## napbb – N-ethylmaleimide-sensitive factor attachment protein, beta b in Danio rerio

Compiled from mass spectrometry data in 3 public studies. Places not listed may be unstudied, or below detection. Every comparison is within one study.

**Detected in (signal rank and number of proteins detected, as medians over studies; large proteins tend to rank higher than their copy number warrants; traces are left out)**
* eye | rank 570 of 2700 (1 study)
* PAC2 cells | rank 1600 of 6400 (1 study)
* larval trunk | rank 4100 of 6800 (1 study)

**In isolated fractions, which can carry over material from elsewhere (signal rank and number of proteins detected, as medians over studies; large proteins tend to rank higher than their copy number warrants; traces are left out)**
* retina photoreceptors, outer segments | rank 180 of 1000 (1 study)